Oxysterol-binding protein-related protein 3 (Osbpl3), Mus musculus [Q9DBS9]

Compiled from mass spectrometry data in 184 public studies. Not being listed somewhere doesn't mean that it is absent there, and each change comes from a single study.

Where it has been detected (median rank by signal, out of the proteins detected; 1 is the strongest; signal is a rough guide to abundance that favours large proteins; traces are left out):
  podocytes	no. 790 of 7400 (1 study)
  small intestine	no. 970 of 6900 (1 study)
  dorsal root ganglion	no. 1100 of 7900 (3 studies, 1100 to 1200)
  LM3 cells	no. 970 of 5800 (1 study)
  natural killer cells	no. 880 of 4600 (2 studies, 760 to 1000)
  γδT17 cells	no. 1100 of 6100 (1 study)
  lung adenocarcinoma cells	no. 1100 of 5500 (1 study)
  iKras PDAC cells	no. 1100 of 5100 (1 study)
  Hepa 1-6 cells	no. 1400 of 7800 (1 study)
  cortical GFP-negative cells	no. 960 of 3200 (1 study)
  aortic root	no. 940 of 2400 (1 study)
  KP-1 cells	no. 1200 of 3600 (1 study)
  thoracic aorta	no. 1700 of 7900 (1 study)
  muscle stem cells	no. 1700 of 6900 (1 study)
  C2C12 cells	no. 1700 of 6100 (2 studies, 920 to 2600)
  kidney medullary cells	no. 1500 of 4200 (1 study)
  mammary tumor cells	no. 1300 of 2700 (1 study)
  frontal cortex	no. 1600 of 4200 (1 study)
  pancreatic cancer cells	no. 2100 of 7100 (1 study)
  sciatic nerve	no. 2100 of 6400 (5 studies, 1400 to 2800)
  mIMCD-3 cells	no. 1800 of 5100 (2 studies, 1600 to 2100)
  MH22a cells	no. 2100 of 6300 (1 study)
  T-cell blasts	no. 1700 of 4100 (1 study)
  embryonic fibroblasts	no. 2400 of 6600 (14 studies, middle half 1600 to 3300)
  T cells	no. 2700 of 7400 (1 study)
  KPK cells	no. 1900 of 3700 (1 study)
  kidney tubules	no. 2400 of 6100 (2 studies, 2300 to 2600)
  NIH-3T3 cells	no. 2300 of 5300 (6 studies, 1100 to 2700)
  small cell lung cancer cells	no. 2400 of 5700 (1 study)
  CD8+ T cells	no. 2600 of 6700 (5 studies, 2000 to 4800)
  peripheral nerve	no. 1700 of 2900 (1 study)
  gastric epithelial cells	no. 2100 of 4400 (1 study)
  abscess interface (Mus musculus with Staphylococcus aureus)	no. 1500 of 2200 (1 study)
  reprogrammed hepatocytes	no. 2000 of 3800 (1 study)
  tenocytes	no. 2600 of 6200 (1 study)
  C2C12 myotubes	no. 2400 of 5300 (2 studies, 2100 to 2800)
  glomerulus	no. 2900 of 7200 (2 studies)
  kidney	no. 2600 of 5800 (18 studies, middle half 2300 to 3100)
  colon epithelial cells	no. 2800 of 6800 (3 studies, 1100 to 3900)
  AML12 cells	no. 2300 of 4100 (3 studies, 1600 to 2700)
  visceral adipose tissue	no. 3300 of 8700 (1 study)
  ML-1 cells	no. 3000 of 7000 (1 study)
  aorta	no. 2400 of 4600 (2 studies, 2000 to 2900)
  cytotoxic T cells	no. 2900 of 6600 (5 studies, 2100 to 3700)
  spinal cord macrophages	no. 3300 of 8400 (1 study)
  cortical neurons	no. 3400 of 8600 (1 study)
  heart	no. 2900 of 6000 (3 studies, 340 to 3900)
  LLC cells	no. 2700 of 5500 (1 study)
  subcutaneous adipose tissue	no. 3500 of 8700 (1 study)
  midbrain	no. 2700 of 5100 (1 study)
  blood basophils	no. 2300 of 3700 (1 study)
  paw skin	no. 3200 of 6900 (2 studies, 2100 to 4300)
  MutuDC cells	no. 3100 of 6400 (1 study)
  intestine	no. 3100 of 6000 (2 studies, 2800 to 3300)
  bEnd.3 cells	no. 3000 of 5300 (2 studies, 2800 to 3200)
  spermatogonia	no. 3200 of 5900 (2 studies, 2400 to 3900)
  heart left ventricle	no. 3000 of 5100 (1 study)
  induced regulatory T cells	no. 2600 of 3800 (1 study)
  CD4+ T cells	no. 3600 of 7100 (1 study)
  bone marrow-derived macrophages	no. 3400 of 6300 (3 studies, 2800 to 5200)
  brown adipose tissue	no. 3800 of 7900 (1 study)
  cortical astrocytes	no. 3500 of 6500 (1 study)
  spinal cord	no. 3600 of 6900 (1 study)
  stomach	no. 3900 of 7700 (3 studies, 3700 to 4300)
  liver	no. 4000 of 7900 (2 studies, 2700 to 5300)
  thalamus	no. 4200 of 8800 (1 study)
  striatum	no. 4000 of 7800 (3 studies, 1800 to 4300)
  lung fibroblasts	no. 3800 of 7100 (1 study)
  fibroblasts	no. 4100 of 7900 (1 study)
  anterior presomitic mesoderm	no. 4100 of 7800 (1 study)
  pancreas	no. 4100 of 7900 (1 study)
  immortalized bone marrow-derived macrophages	no. 3100 of 4400 (1 study)
  brain	no. 4100 of 7800 (5 studies, 3900 to 5200)
  hippocampus	no. 3600 of 5800 (2 studies, 2000 to 5200)
  cerebral cortex	no. 3900 of 6600 (3 studies, 3100 to 4200)
  Ba/F3 cells	no. 3500 of 5300 (2 studies, 3100 to 3900)
  primary neurons	no. 4700 of 9200 (1 study)
  prefrontal cortex	no. 3900 of 6300 (2 studies, 3700 to 4200)
  B cells	no. 4300 of 7500 (1 study)
  cultured microglia	no. 4400 of 7000 (1 study)
  lung	no. 4400 of 7000 (7 studies, 2100 to 4900)
  somites	no. 4600 of 7500 (1 study)
  MIN6 cells	no. 4900 of 8300 (1 study)
  lymph node T cells	no. 4500 of 7000 (1 study)
  Th2 cells	no. 4500 of 7100 (1 study)
  intestinal epithelial cells	no. 4600 of 7300 (1 study)
  N9 microglia	no. 4300 of 6300 (1 study)
  retina	no. 4700 of 7300 (1 study)
  posterior presomitic mesoderm	no. 5000 of 7400 (1 study)
  pancreatic islets	no. 5400 of 8500 (2 studies, 4900 to 5800)
  microglia	no. 5100 of 7400 (1 study)
  IMG microglial cells	no. 5400 of 8100 (1 study)

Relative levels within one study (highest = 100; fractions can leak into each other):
  kidney 100, brain 37, liver 27
  kidney 100, stomach 53, lung 44, brain 34, down to large intestine 20
  dorsal root ganglion 100, sciatic nerve 74, paw skin 39, dorsal spinal cord 25
  fractions of 4T1 cells: large extracellular vesicles 100, motile vesicles 92, blebbisomes 83, small extracellular vesicles 68, down to 2800 g pellet 35

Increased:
  splenic CD23+ B cells from mice, purified and stimulated in vitro; TLR9 ligand added vs none, in wild-type B cells stimulated with anti-IgM and anti-CD40: 5.9x (n=4)
  splenic CD23+ B cells from mice, purified and stimulated in vitro; TLR9 ligand added vs none, in Rock1 knockout B cells stimulated with anti-IgM and anti-CD40: 6.1x (n=4)
  brain of C57BL/6J mice; 4 weeks vs 1 week of age: 1.5x (n=9)
  brown adipose tissue of adult mice; germline Ucp1 knockout vs wild type: 1.4x (n=8)
  CD8+ T cells from wild-type mice; CD3/CD28 stimulation for 48 h vs not stimulated, Foxk1 knockout: 2.8x (n=4)
  immortalized mouse embryonic fibroblasts; Clpp knockout vs control, both with non-targeting siRNA: quantified only in CLPP KO (n=3)
  immortalized mouse embryonic fibroblasts; Lonp1 siRNA knockdown (48 h) vs non-targeting siRNA: quantified only in LONP1 KD (n=3)
  immortalized mouse embryonic fibroblasts; Clpp knockout plus Lonp1 knockdown vs control: quantified only in CLPP KO + LONP1 KD (n=3)
  mouse EPP2 pancreatic cancer cells with doxycycline-induced Cas9; 50 nM rapamycin (40 h) vs DMSO in Ctu1 knockout cells: 1.5x (n=5)
  primary hepatocytes isolated from mouse liver, cultured; Lrrc58 siRNA B vs scramble siRNA: 1.7x (n=5)
  immortalized adult-derived mouse microglial (IMG) cells; LPS (24 h) vs untreated, in wild type cells: 1.8x (n=3)
  immortalized adult-derived mouse microglial (IMG) cells; LPS (24 h) vs untreated, in Kdm5b knockout cells: 1.6x (n=3)
  mitochondria isolated from liver of adult C3H/HeJ mice; DEN-induced tumor vs saline-treated liver: 4.6x (n=8)
  mitochondria isolated from liver of adult C3H/HeJ mice; DEN-induced tumor vs nontumor tissue of DEN-treated mice: 5.2x (n=9)
  livers of 5-week-old HyD-LIR flox/flox mice; hepatocyte-specific HyD-LIR-Venus expression (Alb-Cre) vs HyD-LIR flox/flox control without Cre: 26x
  liver of mice; CDAHFD vs regular chow: 2.4x (n=6)
  livers of adult female mice after 24 h fasting; hepatocyte Tsc1 knockout vs wild type: 1.7x (n=4)
  livers of adult female mice after 24 h fasting; hepatocyte Tsc1 knockout with RagA GTP vs wild type: 1.8x (n=4)
  liver of mice; advanced NASH (fibrotic) vs normal: 3.3x (n=8)
  liver of mice; liver-specific Lonp1 knockout vs wild type: 2.4x (n=3)
  cytoplasmic fraction of livers from 3-month-old C57BL/6 mice; hepatocyte-specific Atg7 knockout vs control: 24x
  cytoplasmic fraction of livers from 3-month-old C57BL/6 mice; hepatocyte Atg7 knockout with p62 S351A vs control: 17x
  liver of mice; with gut microbiota vs germ-free, both fed high oleic safflower oil diet: 2.4x (n=5)
  liver of mice; high-fat diet vs normal chow diet: 3.6x (n=8)
  mouse macrophages in culture; Neisseria OMVs (50 µg/mL, 24 h) vs PBS: 1.6x (n=3)
  allograft tumors of mouse melanoma cells grown in C57BL/6 mice; Ndufs4 knockout vs non-targeting control: 1.5x (n=4)
  NIH3T3 mouse fibroblast stable clones expressing human Erk1; Erk1 R84H vs wild-type Erk1, day 1: 1.8x (n=3)
  NIH3T3 mouse fibroblast stable clones expressing human Erk1; Erk1 R84S vs wild-type Erk1, day 3: 2.3x (n=3)
  NIH3T3 mouse fibroblast stable clones expressing human Erk1; Erk1 R84H vs wild-type Erk1, day 3: 2.4x (n=3)

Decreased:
  membrane fraction of bone marrow cells from INR leukemic mice co-cultured with bone marrow endothelial cells; Compound 27 Elovl1 inhibitor (7 days) vs vehicle: 1.5x (n=3)
  decellularized extracellular matrix of colon from mice; DSS colitis day 80 vs healthy: 2.1x (n=5)
  EpCAM+ colonic epithelial cells sorted from distal colon of C57BL/6 mice; wild-type C. rodentium-attached cells (6 dpi) vs uninfected: 1.4x (n=3)
  EpCAM+ colonic epithelial cells sorted from distal colon of C57BL/6 mice; CRM12 C. rodentium-attached cells (6 dpi) vs uninfected: 1.5x (n=3)
  mouse Hepa1-6 hepatoma cells; 6-AN/Cys@ZIF-8 (24 h) vs untreated: 1.5x (n=4)
  mini-gut organoids grown from mouse Lgr5+ intestinal stem cells in Matrigel; differentiated enterocyte-like state (Wnt inhibition with IWP-2) vs crypt-like state (Wnt stimulation with CHIR99021): 2.3x (n=3)
  mini-gut organoids grown in Matrigel from mouse Lgr5+ intestinal stem cells; differentiated (Wnt inhibition, IWP-2) vs crypt-like (Wnt stimulation, CHIR99021): 2.4x (n=3)
  J774.2 mouse macrophage cells; Mycobacterium tuberculosis infection (MOI 5, 24 h) vs uninfected: 2.2x (n=3)
  cytoplasmic fraction of livers from 3-month-old C57BL/6 mice; p62 T352A knock-in vs p62 wild type, both with hepatocyte Atg7 knockout: 5.1x
  cultured primary mouse mast cells; IgE and IL-33 vs untreated: 1.6x (n=4)
  cultured primary mouse mast cells; IL-4 and IL-33 vs untreated: 1.5x (n=4)
  cultured primary mouse mast cells; IgE, IL-4 and IL-33 vs untreated: 2.7x (n=4)
  MutuDC dendritic cell line from mouse; CpG vs mock: 1.7x (n=3)
  mouse NIH-3T3 fibroblasts; valinomycin vs vehicle: 1.6x (n=3)
  mouse NIH-3T3 fibroblasts; valinomycin with oleic acid vs valinomycin alone: 6x (n=3)
  sciatic nerve of 4-week-old female mice; spared nerve injury vs sham surgery, 14 days after: 1.5x (n=5)
  sciatic nerve of 4-week-old male mice; spared nerve injury vs sham surgery, 14 days after: 1.7x (n=6)
  superior mesenteric artery of 14-week-old mice; smooth muscle-specific LRP1 knockout vs wild type: 2x (n=4)
  in vitro-expanded IL-17-producing γδ T cells from mouse lymph nodes; IL-1β and IL-23 (psoriatic) vs IL-7 alone (homeostatic): 1.6x (n=12)

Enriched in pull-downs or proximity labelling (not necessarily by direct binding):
  streptavidin pull-downs from L3-L5 dorsal root ganglia of adult mice fed biotin water; Advillin-Cre TurboID vs Cre-negative control, both given biotin water: 4.8x (n=8)
  streptavidin pull-downs from plantar paw skin of adult mice fed biotin water; Advillin-Cre TurboID vs Cre-negative control, both given biotin water: quantified only in TurboID peripheral terminals (n=9)
  pull-downs with biotinylated peptides from sciatic nerve axoplasm of mice; R3 peptide pull-down vs A3 control peptide pull-down: 14x (n=3)

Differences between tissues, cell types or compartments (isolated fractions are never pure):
  Mus musculus; dorsal spinal cord vs dorsal root ganglia: 4x lower (n=6)
  Mus musculus; cranial vs spinal motor neurons, both untreated at 0 h: 1.7x higher (n=2)
  Mus musculus; kidney vs brain: 2.9x higher (n=2)
  Mus musculus; kidney vs brain: 2.7x higher (n=2)
  Mus musculus nuclear extract; kidney vs liver, ZT10: 3.5x higher (n=3)
  Mus musculus; liver vs brain: 1.3x lower (n=2)
  Mus musculus T-cell blasts; exosomes vs parental cell lysate: 62x lower (n=3)

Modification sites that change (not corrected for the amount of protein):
  S250 phosphorylation (Q9DBS9): mouse Ba/F3 pro-B cells expressing JAK2; JAK2 V617F vs wild-type JAK2, both untreated: 2x lower (n=4)
  S250 phosphorylation (Q9DBS9): mouse Ba/F3 pro-B cells expressing JAK2 V617F; Ybx1 shRNA knockdown vs non-targeting shRNA: 1.6x lower (n=4)
  S250 phosphorylation (Q9DBS9): mouse NMuMG mammary epithelial cells stably expressing the indicated construct; Fgfr2 lacking exon 18 overexpression vs GFP: 1.6x lower (n=4)
  S250 phosphorylation (Q9DBS9): mouse NMuMG mammary epithelial cells stably expressing the indicated construct; Fgfr2 lacking exon 18 vs full-length Fgfr2: 1.5x lower (n=4)
  S271 phosphorylation (Q9DBS9): mouse Ba/F3 pro-B cells expressing JAK2; JAK2 V617F vs wild-type JAK2, both untreated: 2.4x lower (n=4)
  S272 phosphorylation (Q9DBS9): mouse 3T3-L1 adipocytes differentiated in culture; dexamethasone vs untreated, both insulin-stimulated: 1.6x lower (n=4)
  S272 phosphorylation (Q9DBS9): mouse Ba/F3 pro-B cells expressing JAK2; ruxolitinib and EPO vs EPO alone, wild-type JAK2: 1.9x higher (n=4)
  S272 phosphorylation (Q9DBS9): mouse NIH3T3 cell clones stably expressing human Erk1; day 3 vs day 1 after plating, Erk1 R84H: 1.9x lower (n=3)
  S272 phosphorylation (Q9DBS9): mouse NMuMG mammary epithelial cells stably expressing the indicated construct; Fgfr2 lacking exon 18 overexpression vs GFP: 1.5x lower (n=4)
  S272 phosphorylation (Q9DBS9): mouse NMuMG mammary epithelial cells stably expressing the indicated construct; Fgfr2 lacking exon 18 vs full-length Fgfr2: 1.5x lower (n=4)
  S272 phosphorylation (Q9DBS9): mouse NMuMG mammary epithelial cells stably expressing the indicated construct; Fgfr2 lacking exon 18 fused to Bicc1 vs full-length Fgfr2 fused to Bicc1: 1.6x lower (n=3)
  S33 phosphorylation (Q9DBS9): mouse NIH3T3 cell clones stably expressing human Erk1; day 3 vs day 1 after plating, Erk1 R84H: 2.4x higher (n=3)
  S405 phosphorylation (Q9DBS9): mouse Ba/F3 pro-B cells expressing JAK2; JAK2 V617F vs wild-type JAK2, both untreated: 1.8x lower (n=4)
  S405 phosphorylation (Q9DBS9): mouse Ba/F3 pro-B cells expressing JAK2 V617F; Ybx1 shRNA knockdown vs non-targeting shRNA: 1.8x lower (n=4)
  S405 phosphorylation (Q9DBS9): mouse NIH3T3 cell clones stably expressing human Erk1; day 3 vs day 1 after plating, Erk1 R84H: 2.7x higher (n=3)
  S405 phosphorylation (Q9DBS9): mouse NIH3T3 cell clones stably expressing human Erk1; BVD-523 vs no inhibitor, wild-type Erk1, day 3: 2.8x higher (n=3)
  S408 phosphorylation (Q9DBS9): mouse Ba/F3 pro-B cells expressing JAK2; JAK2 V617F vs wild-type JAK2, both untreated: 2x lower (n=4)
  S483 phosphorylation (Q9DBS9): mouse NMuMG mammary epithelial cells stably expressing the indicated construct; Fgfr2 lacking exon 18 overexpression vs GFP: 2.8x lower (n=4)
  S483 phosphorylation (Q9DBS9): mouse NMuMG mammary epithelial cells stably expressing the indicated construct; Fgfr2 lacking exon 18 vs full-length Fgfr2: 1.8x lower (n=4)